RPS9C, Small ribosomal subunit protein uS4y, Arabidopsis thaliana

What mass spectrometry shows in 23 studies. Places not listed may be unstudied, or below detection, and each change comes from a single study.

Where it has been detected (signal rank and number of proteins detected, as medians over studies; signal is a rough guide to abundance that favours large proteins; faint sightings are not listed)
  seed [rank 820 of 7800 (1 study)]
  embryo [rank 450 of 1900 (1 study)]
  mature pollen [rank 740 of 3700 (1 study)]
  cultured cells [rank 1300 of 3500 (3 studies, 830 to 2300)]
  cell suspension culture [rank 1500 of 4800 (1 study)]
  whole plant [rank 2900 of 8500 (2 studies, 2500 to 3400)]
  seedling [rank 2200 of 4000 (5 studies, 1100 to 3200)]
  dry seed [rank 1900 of 2800 (1 study)]
  root [rank 2600 of 4800 (5 studies, 750 to 4900)]

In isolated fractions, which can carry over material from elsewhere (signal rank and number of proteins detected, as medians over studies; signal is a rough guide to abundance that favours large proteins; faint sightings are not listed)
  cultured cells, clathrin-coated vesicles [rank 590 of 3400 (1 study)]
  cell suspension culture, soluble fraction [rank 1400 of 6000 (1 study)]

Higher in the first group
  ciaf1-1 mutant vs wild type Col-0, in leaves of mature rosette of Arabidopsis thaliana: 1.8-fold (n=2)
  ctu2 mutant vs wild type, in roots of 15-day-old Arabidopsis thaliana seedlings: 1.5-fold (n=6)
  ctu2 mutant vs wild type, in shoots of 15-day-old Arabidopsis thaliana seedlings: 1.8-fold (n=6)
  carbon starvation vs control with carbon, in atg5 knockout, in Arabidopsis thaliana plants: 3.2-fold (n=4)

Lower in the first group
  nitrogen starvation vs control with nitrogen, in atg7 knockout, in Arabidopsis thaliana plants: 7-fold (n=4)
  nitrogen starvation vs control with nitrogen, in atg8 nine-gene mutant, in Arabidopsis thaliana plants: 12-fold (n=4)

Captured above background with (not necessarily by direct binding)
  RPL18 pull-down vs Col-0 control, in immunoprecipitates from mitochondria-enriched fractions of Arabidopsis thaliana seedlings: quantified only in RPL18 IP (n=2)